Caenorhabditis elegans mrp-2 (ABC-type glutathione-S-conjugate transporter) [Q20943]

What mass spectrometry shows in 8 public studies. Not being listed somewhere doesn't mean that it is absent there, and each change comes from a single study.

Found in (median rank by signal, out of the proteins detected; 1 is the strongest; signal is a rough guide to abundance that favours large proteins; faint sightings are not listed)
young adult | no. 2700 of 4900 (1 study)
whole body | no. 3100 of 5100 (3 studies, 3000 to 3500)
whole animal | no. 3600 of 6000 (1 study)

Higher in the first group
adult day 10 vs adult day 1 [single whole adult Caenorhabditis elegans worms]: quantified only in Day 10 (n=10)
day 6 vs day 0, wild type [insoluble protein aggregates from Caenorhabditis elegans]: 2.5-fold (n=3)
day 15 vs day 1 of adulthood, wild type [whole adult C. elegans worms]: 2.1-fold (n=4)

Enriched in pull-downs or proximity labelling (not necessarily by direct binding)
SUTU-7::TurboID pull-down vs SEC-61.B TurboID control [streptavidin pull-downs of biotinylated proteins from whole L4/young adult Caenorhabditis elegans MP3 strain]: 6.2-fold (n=3)
SUTU-7::TurboID pull-down in maco-1 mutant vs SEC-61.B TurboID control [streptavidin pull-downs of biotinylated proteins from whole L4/young adult Caenorhabditis elegans MP3 strain]: 17-fold (n=3)